== PP_1400 – Dicarboxylate MFS transporter in Pseudomonas putida ==

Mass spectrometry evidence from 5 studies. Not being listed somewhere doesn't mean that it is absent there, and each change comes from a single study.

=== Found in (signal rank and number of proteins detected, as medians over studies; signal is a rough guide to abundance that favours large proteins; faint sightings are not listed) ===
* cultured cells | #1300 of 1900 (3 studies, 1100 to 1300)

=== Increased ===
* gacA deletion vs parent strain [engineered Pseudomonas putida KT2440 strain 2162 cells]: 1.7x (n=4)
* evolved strain LSM1 vs parental strain JE3692, both in glucose minimal medium [cells of engineered Pseudomonas putida KT2440 strains]: 3.5x (n=4)
* high sugar mixture vs glucose minimal medium, evolved strain LSM1 [cells of engineered Pseudomonas putida KT2440 strains]: 5.9x (n=4)

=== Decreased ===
* glucose with acetate vs glucose alone [Pseudomonas putida KT2440 wild-type strain cultures]: 12x (n=3)
* 24 h vs 8 h in deepwell plates [Pseudomonas putida KT2440 engineered strain 2595]: quantified only in deepwell 8 h (n=3)
* 24 h vs 8 h in tubes [Pseudomonas putida KT2440 engineered strain 2595]: quantified only in tube 8 h (n=3)
* 48 h vs 8 h in tubes [Pseudomonas putida KT2440 engineered strain 2595]: quantified only in tube 8 h (n=3)